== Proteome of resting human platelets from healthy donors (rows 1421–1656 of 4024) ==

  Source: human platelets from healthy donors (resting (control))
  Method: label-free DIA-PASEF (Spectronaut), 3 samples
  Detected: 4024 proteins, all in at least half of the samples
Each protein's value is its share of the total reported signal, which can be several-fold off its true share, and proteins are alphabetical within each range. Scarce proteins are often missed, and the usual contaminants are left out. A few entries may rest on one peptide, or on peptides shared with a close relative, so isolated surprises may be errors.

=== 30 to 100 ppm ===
Palmitoyl-protein thioesterase ABHD10, mitochondrial (ABHD10); Arf-GAP with coiled-coil, ANK repeat and PH domain-containing protein 2 (ACAP2); Long-chain-fatty-acid--CoA ligase 1 (ACSL1); Acetyl-coenzyme A synthetase 2-like, mitochondrial (ACSS1); Adipose-secreted signaling protein (ADISSP); ADP-ribosylhydrolase ARH1 (ADPRH); Adenylosuccinate lyase (ADSL); Arf-GAP domain and FG repeat-containing protein 1 (AGFG1); Glycogen debranching enzyme (AGL); Delta-1-pyrroline-5-carboxylate dehydrogenase, mitochondrial (ALDH4A1); Ankyrin-2 (ANK2); Ankyrin repeat and SAM domain-containing protein 1A (ANKS1A); Brefeldin A-inhibited guanine nucleotide-exchange protein 1 (ARFGEF1); Rho GTPase-activating protein 10 (ARHGAP10); Rho guanine nucleotide exchange factor 6 (ARHGEF6).
ADP-ribosylation factor-like protein 2 (ARL2); Actin-related protein 2/3 complex subunit 5-like protein (ARPC5L); ATPase family AAA domain-containing protein 3A (ATAD3A); Ubiquitin-like modifier-activating enzyme ATG7 (ATG7); Calcium-transporting ATPase type 2C member 1 (ATP2C1); V-type proton ATPase 116 kDa subunit a 2 (ATP6V0A2); V-type proton ATPase subunit C 1 (ATP6V1C1); V-type proton ATPase subunit E 1 (ATP6V1E1); BRISC and BRCA1-A complex member 1 (BABAM1); B-cell scaffold protein with ankyrin repeats (BANK1); Bcl-2-like protein 1 (BCL2L1); BET1-like protein (BET1L); BolA-like protein 2 (BOLA2); eIF5-mimic protein 2 (BZW1); eIF5-mimic protein 1 (BZW2).
Carbonic anhydrase 1 (CA1); F-actin-uncapping protein LRRC16A (CARMIL1); Carbonyl reductase [NADPH] 1 (CBR1); Coiled-coil domain-containing protein 9B (CCDC9B); CD109 antigen (CD109); Complement factor H (CFH); Choline/ethanolamine kinase (CHKB); H(+)/Cl(-) exchange transporter 3 (CLCN3); Claudin-5 (CLDN5); C-type lectin domain family 2 member L (CLEC2L); CAP-Gly domain-containing linker protein 1 (CLIP1); CCR4-NOT transcription complex subunit 1 (CNOT1); Coatomer subunit gamma-2 (COPG2); COP9 signalosome complex subunit 5 (COPS5); COP9 signalosome complex subunit 7b (COPS7B).
Coronin-7 (CORO7); Carnitine O-acetyltransferase (CRAT); Cytoplasmic FMR1-interacting protein 2 (CYFIP2); Dynactin subunit 4 (DCTN4); DCN1-like protein 1 (DCUN1D1); Dehydrogenase/reductase SDR family member 7 (DHRS7); ATP-dependent RNA helicase DHX29 (DHX29); DIS3-like exonuclease 2 (DIS3L2); Dihydrolipoyllysine-residue acetyltransferase component of pyruvate dehydrogenase complex, mitochondrial (DLAT); Disks large-associated protein 4 (DLGAP4); DnaJ homolog subfamily A member 1 (DNAJA1); DnaJ homolog subfamily B member 1 (DNAJB1); DnaJ homolog subfamily C member 3 (DNAJC3); Thymidylate kinase (DTYMK); Dual specificity protein phosphatase 22 (DUSP22).
Dual specificity protein phosphatase 23 (DUSP23); Cytoplasmic dynein 1 light intermediate chain 1 (DYNC1LI1); Enoyl-CoA hydratase, mitochondrial (ECHS1); Enhancer of mRNA-decapping protein 4 (EDC4); Selenocysteine-specific elongation factor (EEFSEC); Pro-epidermal growth factor (EGF); EH domain-binding protein 1-like protein 1 (EHBP1L1); Eukaryotic translation initiation factor 3 subunit F (EIF3F); Echinoderm microtubule-associated protein-like 3 (EML3); Enolase-phosphatase E1 (ENOPH1); Persulfide dioxygenase ETHE1, mitochondrial (ETHE1); Exocyst complex component 4 (EXOC4); Fatty acid-binding protein 5 (FABP5); Protein FAM114A2 (FAM114A2); Phenylalanine--tRNA ligase beta subunit (FARSB).
NADPH:adrenodoxin oxidoreductase, mitochondrial (FDXR); Tyrosine-protein kinase Fer (FER); FYVE, RhoGEF and PH domain-containing protein 4 (FGD4); Peptidyl-prolyl cis-trans isomerase FKBP5 (FKBP5); Ferritin heavy chain (FTH1); FYVE and coiled-coil domain-containing protein 1 (FYCO1); Gamma-aminobutyric acid receptor-associated protein-like 2 (GABARAPL2); GAS2-like protein 1 (GAS2L1); Glutamine amidotransferase-like class 1 domain-containing protein 1 (GATD1); Guanine nucleotide-binding protein G(I)/G(S)/G(T) subunit beta-1 (GNB1); Guanine nucleotide-binding protein subunit beta-4 (GNB4); Glutathione S-transferase Mu 1 (GSTM1); Guanylate kinase (GUK1); Probable E3 ubiquitin-protein ligase HERC4 (HERC4); Heterogeneous nuclear ribonucleoprotein H (HNRNPH1).
Heterogeneous nuclear ribonucleoprotein R (HNRNPR); HCLS1-binding protein 3 (HS1BP3); 3-hydroxyacyl-CoA dehydrogenase type-2 (HSD17B10); Inactive hydroxysteroid dehydrogenase-like protein 1 (HSDL1); Hyccin (HYCC1); Immunoglobulin-binding protein 1 (IGBP1); Inositol polyphosphate-5-phosphatase A (INPP5A); Phosphatidylinositol 3,4,5-trisphosphate 5-phosphatase 2 (INPPL1); Interleukin-1 receptor-associated kinase 4 (IRAK4); Inter-alpha-trypsin inhibitor heavy chain H4 (ITIH4); Protein ITPRID2 (ITPRID2); Isovaleryl-CoA dehydrogenase, mitochondrial (IVD); Tyrosine-protein kinase JAK2 (JAK2); Jupiter microtubule associated homolog 2 (JPT2); KN motif and ankyrin repeat domain-containing protein 2 (KANK2).
Alpha-ketoglutarate dehydrogenase component 4 (KGD4); Importin subunit alpha-7 (KPNA6); Kremen protein 2 (KREMEN2); Kinectin (KTN1); Endoribonuclease LACTB2 (LACTB2); Glutathione S-transferase LANCL1 (LANCL1); Prelamin-A/C (LMNA); Endoplasmic reticulum junction formation protein lunapark (LNPK); Lon protease homolog, mitochondrial (LONP1); Leucine-rich PPR motif-containing protein, mitochondrial (LRPPRC); Latexin (LXN); Protein LZIC (LZIC); Alpha-mannosidase 2C1 (MAN2C1); Dual specificity mitogen-activated protein kinase kinase 3 (MAP2K3); MAP kinase-activated protein kinase 3 (MAPKAPK3).
S-adenosylmethionine synthase isoform type-2 (MAT2A); Myelin basic protein (MBP); NADP-dependent malic enzyme (ME1); Methionine aminopeptidase 1 (METAP1); Mitochondrial fission factor (MFF); NADH-ubiquinone oxidoreductase chain 4 (MT-ND4); Mitochondrial carrier homolog 2 (MTCH2); Phosphatidylinositol-3,5-bisphosphate 3-phosphatase MTMR2 (MTMR2); NEDD8-activating enzyme E1 regulatory subunit (NAE1); NADH dehydrogenase [ubiquinone] 1 alpha subcomplex subunit 11 (NDUFA11); NADH dehydrogenase [ubiquinone] iron-sulfur protein 7, mitochondrial (NDUFS7); Protein Niban 1 (NIBAN1); Putative nucleoside diphosphate kinase (NME2P1); Nuclear protein localization protein 4 homolog (NPLOC4); Nucleobindin-1 (NUCB1).
Calcium release-activated calcium channel protein 1 (ORAI1); Oxidation resistance protein 1 (OXR1); P2Y purinoceptor 12 (P2RY12); Polyadenylate-binding protein-interacting protein 1 (PAIP1); Serine/threonine-protein kinase PAK 4 (PAK4); Bifunctional 3'-phosphoadenosine 5'-phosphosulfate synthase 1 (PAPSS1); Propionyl-CoA carboxylase beta chain, mitochondrial (PCCB); 28 kDa heat- and acid-stable phosphoprotein (PDAP1); Pyruvate dehydrogenase phosphatase regulatory subunit, mitochondrial (PDPR); Astrocytic phosphoprotein PEA-15 (PEA15); Phosphatidylinositol 4-kinase alpha (PI4KA); Type 2 phosphatidylinositol 4,5-bisphosphate 4-phosphatase (PIP4P2); PITH domain-containing protein 1 (PITHD1); Membrane-associated phosphatidylinositol transfer protein 2 (PITPNM2); Cytosolic phospholipase A2 (PLA2G4A).
Phospholipase A-2-activating protein (PLAA); Plexin-A1 (PLXNA1); Plexin-B3 (PLXNB3); POTE ankyrin domain family member F (POTEF); Inorganic pyrophosphatase (PPA1); Peptidyl-prolyl cis-trans isomerase D (PPID); Protein phosphatase 1 regulatory subunit 12C (PPP1R12C); Serine/threonine-protein phosphatase 2A 55 kDa regulatory subunit B alpha isoform (PPP2R2A); Protein phosphatase 3 catalytic subunit alpha (PPP3CA); PRA1 family protein 2 (PRAF2); Guanine nucleotide-exchange factor SEC12 (PREB); Protein kinase C epsilon type (PRKCE); Protein arginine N-methyltransferase 5 (PRMT5); Ribose-phosphate pyrophosphokinase 2 (PRPS2); Protein PRRC1 (PRRC1).
Proteasome subunit beta type-9 (PSMB9); 26S proteasome regulatory subunit 8 (PSMC5); 26S proteasome non-ATPase regulatory subunit 4 (PSMD4); 26S proteasome non-ATPase regulatory subunit 5 (PSMD5); Receptor-type tyrosine-protein phosphatase C (PTPRC); Rab3 GTPase-activating protein catalytic subunit (RAB3GAP1); Ras-related protein Rab-6C (RAB6C); Rab-like protein 6 (RABL6); Arginine--tRNA ligase, cytoplasmic (RARS1); Reticulophagy regulator 3 (RETREG3); Refilin-B (RFLNB); Rab-interacting lysosomal protein (RILP); Small ribosomal subunit protein eS28 (RPS28); RNA 3'-terminal phosphate cyclase (RTCA); RNA-splicing ligase RtcB homolog (RTCB).
RNA transcription, translation and transport factor protein (RTRAF); Sterol carrier protein 2 (SCP2); Protein transport protein Sec61 subunit gamma (SEC61G); Selenoprotein F (SELENOF); Antithrombin-III (SERPINC1); Small glutamine-rich tetratricopeptide repeat-containing protein alpha (SGTA); Serine hydroxymethyltransferase, mitochondrial (SHMT2); Superkiller complex protein 3 (SKIC3); Electrogenic aspartate/glutamate antiporter SLC25A12, mitochondrial (SLC25A12); Long-chain fatty acid transport protein 4 (SLC27A4); Stromal membrane-associated protein 2 (SMAP2); Small integral membrane protein 1 (SMIM1); Sorting nexin-4 (SNX4); Cytospin-B (SPECC1); Signal recognition particle receptor subunit beta (SRPRB).
Translocon-associated protein subunit gamma (SSR3); STARD3 N-terminal-like protein (STARD3NL); Serine/threonine-protein kinase 10 (STK10); Stathmin (STMN1); Striatin-3 (STRN3); Protein stum homolog (STUM); Synaptogyrin-2 (SYNGR2); Tubulin-specific chaperone D (TBCD); Tyrosine-protein kinase Tec (TEC); Very-long-chain enoyl-CoA reductase (TECR); Mitochondrial import inner membrane translocase subunit Tim10 (TIMM10); Metalloproteinase inhibitor 3 (TIMP3); Transportin-3 (TNPO3); Mitochondrial import receptor subunit TOM34 (TOMM34); Mitochondrial import receptor subunit TOM70 (TOMM70).
Translocating chain-associated membrane protein 1 (TRAM1); Trafficking protein particle complex subunit 9 (TRAPPC9); TSC22 domain family protein 4 (TSC22D4); Tumor susceptibility gene 101 protein (TSG101); Tetraspanin-33 (TSPAN33); Tetratricopeptide repeat protein 7B (TTC7B); NEDD8-activating enzyme E1 catalytic subunit (UBA3); Ubiquitin-like modifier-activating enzyme 5 (UBA5); Ubiquitin-like modifier-activating enzyme 6 (UBA6); Ubiquitin-conjugating enzyme E2 J1 (UBE2J1); Ubiquitin-like protein 4A (UBL4A); Ubiquitin-fold modifier-conjugating enzyme 1 (UFC1); E3 UFM1-protein ligase 1 (UFL1); Ubiquitin-fold modifier 1 (UFM1); Uridine 5'-monophosphate synthase (UMPS).
Cytochrome b-c1 complex subunit 7 (UQCRB); Ubiquitin carboxyl-terminal hydrolase 15 (USP15); Ubiquitin carboxyl-terminal hydrolase 19 (USP19); Intermembrane lipid transfer protein VPS13A (VPS13A); Vacuolar protein sorting-associated protein 16 homolog (VPS16); Vacuolar protein sorting-associated protein 37A (VPS37A); Vacuolar protein sorting-associated protein 4A (VPS4A); Actin-binding protein WASF3 (WASF3); Zinc finger CCCH-type antiviral protein 1 (ZC3HAV1); Zinc finger CCCH-type antiviral protein 1-like (ZC3HAV1L); Putative zinc finger protein 75C (ZNF75CP).